Candida albicans VTC4 – Vacuolar transporter chaperone complex subunit 4

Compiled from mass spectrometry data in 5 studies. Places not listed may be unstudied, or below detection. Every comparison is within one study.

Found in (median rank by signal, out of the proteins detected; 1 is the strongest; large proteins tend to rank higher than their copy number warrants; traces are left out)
• cultured cells — no. 1300 of 3600 (3 studies, 720 to 1600)
• bone marrow-derived macrophages (Mus musculus with Candida albicans) — no. 3900 of 9300 (1 study)

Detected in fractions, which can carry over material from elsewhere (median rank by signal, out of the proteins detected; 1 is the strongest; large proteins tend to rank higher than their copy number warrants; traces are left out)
• cultured cells, mitochondria — no. 350 of 2000 (1 study)